== PA2737, HTH merR-type domain-containing protein, Pseudomonas aeruginosa ==

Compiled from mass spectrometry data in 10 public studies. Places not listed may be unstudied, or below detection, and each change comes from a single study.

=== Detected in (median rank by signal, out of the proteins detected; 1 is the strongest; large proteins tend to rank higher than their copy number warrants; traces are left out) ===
• cultured cells  no. 1300 of 3500 (6 studies, 900 to 1800)
• cultured cells (Pseudomonas aeruginosa with Pseudomonas phage WCHPA-P1)  no. 2000 of 3400 (1 study)
• cultured cells (Pseudomonas aeruginosa with Pseudomonas phage phiKZ)  no. 2000 of 3300 (1 study)

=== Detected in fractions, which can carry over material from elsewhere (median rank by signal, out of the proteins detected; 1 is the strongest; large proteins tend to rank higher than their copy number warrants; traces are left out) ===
• cultured cells, extracellular vesicles  no. 540 of 1800 (1 study)

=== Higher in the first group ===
• carbenicillin (4 h) vs untreated 4 h control, in Pseudomonas aeruginosa clinical isolate LESB58 grown in cation-adjusted Mueller-Hinton broth: 1.5x (n=4)

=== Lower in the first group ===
• piperacillin (4 h) vs untreated 4 h control, in Pseudomonas aeruginosa clinical isolate LESB58 grown in cation-adjusted Mueller-Hinton broth: 1.9x (n=4)

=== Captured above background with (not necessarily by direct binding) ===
• heme probe IW02 vs DMSO, in probe-labelled, biotin-enriched proteins from Pseudomonas aeruginosa PAO1 cells: 2.3x (n=4)